Tc00.1047053509219.20 (Retrotransposon hot spot (RHS) protein, putative) in Trypanosoma cruzi

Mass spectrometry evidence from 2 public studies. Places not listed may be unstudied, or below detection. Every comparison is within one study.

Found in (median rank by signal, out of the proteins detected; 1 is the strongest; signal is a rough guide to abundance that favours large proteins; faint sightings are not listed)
epimastigotes [no. 1600 of 7500 (1 study)]
trypomastigotes [no. 1200 of 3400 (1 study)]
cultured cells [no. 980 of 1900 (1 study)]
cultured cells [no. 1300 of 1900 (1 study)]
amastigotes [no. 2000 of 4700 (1 study)]